bphP, Bacteriophytochrome, Pseudomonas aeruginosa

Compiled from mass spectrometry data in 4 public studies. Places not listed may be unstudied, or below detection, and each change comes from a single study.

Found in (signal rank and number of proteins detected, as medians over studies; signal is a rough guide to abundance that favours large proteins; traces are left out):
- cultured cells (Pseudomonas aeruginosa with Pseudomonas phage WCHPA-P1)  no. 1400 of 3400 (1 study)
- cultured cells  no. 2200 of 3800 (3 studies, 1200 to 2300)

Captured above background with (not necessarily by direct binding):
- 10 µM D3 probe enrichment vs DMSO — streptavidin enrichments of D3 probe-labelled proteins from Pseudomonas aeruginosa PAO1 cells — 2.7x (n=4)